== B0303.7 (Uncharacterized protein B0303.7) in Caenorhabditis elegans ==

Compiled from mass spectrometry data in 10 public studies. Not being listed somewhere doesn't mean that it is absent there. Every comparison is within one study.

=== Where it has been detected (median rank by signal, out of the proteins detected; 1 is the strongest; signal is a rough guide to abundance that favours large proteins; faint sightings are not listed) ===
whole organism: #1900 of 4500 (2 studies, 1300 to 2500)
young adult: #2900 of 5400 (1 study)
whole animal: #3100 of 5200 (2 studies, 3000 to 3200)
whole body: #3300 of 4900 (2 studies, 3100 to 3500)

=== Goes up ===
whole L1 larvae of Caenorhabditis elegans (wild type N2); UV-B (60 mJ/cm2, 6 h) vs mock treatment: 1.7× (n=5)
whole L1 larvae of Caenorhabditis elegans lin-52(n771) mutants; UV-B (60 mJ/cm2, 6 h) vs mock treatment: 1.6× (n=5)
soluble fraction of lysate from non-synchronized hsp-17 deletion Caenorhabditis elegans heated at 37 °C; added Sip1 vs no added chaperone: 1.6× (n=4)
whole adult C. elegans worms; day 5 vs day 1 of adulthood, wild type: 1.7× (n=4)

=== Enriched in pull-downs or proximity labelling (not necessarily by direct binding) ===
streptavidin pull-downs of biotinylated proteins from whole Caenorhabditis elegans animals; DAF-16::TurboID pull-down vs control line pull-down, wild-type background: quantified only in DAF-16 wild type (n=3)
streptavidin pull-downs of biotinylated proteins from whole Caenorhabditis elegans animals; DAF-16::TurboID pull-down in daf-2(e1370) vs control line pull-down: quantified only in DAF-16 daf-2 (n=3)